## Proteins co-immunoprecipitating with Staufen from large RNA-protein complexes in Xenopus laevis stage II oocytes

Staufen is a double-stranded RNA-binding protein that helps localize mRNAs in oocytes and neurons. Here, lysate from stage II Xenopus oocytes was crosslinked with formaldehyde and separated by size-exclusion chromatography. The large complexes in the void volume, which include the L-body RNA-protein condensates that transport mRNAs to the vegetal pole, were immunoprecipitated with an anti-Staufen antibody or with control IgG and analysed by mass spectrometry with spectral counting.

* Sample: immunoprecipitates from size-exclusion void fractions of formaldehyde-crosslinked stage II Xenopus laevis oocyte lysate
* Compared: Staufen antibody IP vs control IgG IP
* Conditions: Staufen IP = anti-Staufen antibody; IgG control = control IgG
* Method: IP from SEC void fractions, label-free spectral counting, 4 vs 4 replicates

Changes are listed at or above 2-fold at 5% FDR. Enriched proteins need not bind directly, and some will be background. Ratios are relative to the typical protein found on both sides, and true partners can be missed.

Of 456 proteins tested, 17 were enriched.

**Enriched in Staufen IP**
U8 snoRNA-decapping enzyme (nudt16): 10×, 4/4 agree; Protein LSM14 homolog A-A (lsm14a-a): 9.8×, 4/4 agree; RNA transcription, translation and transport factor protein (XELAEV_18041212mg): 9.5×, 4/4 agree; Protein LSM14 homolog B-A (lsm14b-a): 8×, 4/4 agree; CCR4-NOT transcription complex subunit 1 (cnot1.L): 7.1×, 4/4 agree; Small ribosomal subunit protein eS28 (rps28.L): 7.1×, 4/4 agree; Eukaryotic Translation initiation factor 4E transporter isoform X1 (eif4enif1.L): 6.8×, 4/4 agree; RNA-splicing ligase RtcB homolog (rtcb.S): 5.6×, 4/4 agree; Protein PAT1 homolog 2 (patl2): 5.5×, 4/4 agree; ATP-dependent RNA helicase DDX1 (ddx1): 5.3×, 4/4 agree.
Double-stranded RNA-binding protein Staufen homolog 1 (XELAEV_18046129mg): 5×, 4/4 agree; U6 snRNA-associated Sm-like protein LSm2 (lsm2.L): 4.6×, 4/4 agree; ELAV-like protein (elavl2.L): 4.2×, 4/4 agree; Cytoplasmic polyadenylation element-binding protein 1-B (cpeb1-b): 3.2×, 4/4 agree; ATP-dependent RNA helicase ddx6 (ddx6): 2×, 4/4 agree.

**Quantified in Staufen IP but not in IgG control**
Double-stranded RNA-binding protein Staufen homolog 1 (stau1.L): 4/4 replicates; U6 snRNA-associated Sm-like protein LSm1 (lsm1.L): 4/4 replicates.

Alongside Staufen itself, the enriched proteins are dominated by mRNA repression and decay machinery: LSM14A and LSM14B, PATL2, the 4E-transporter EIF4ENIF1, CNOT1, DDX6, LSm1 and LSm2. The same set of proteins is typical of P-bodies and germ-plasm granules. Crosslinking before the pull-down means that some of these proteins may be captured through shared RNA or shared complexes and not through direct binding to Staufen.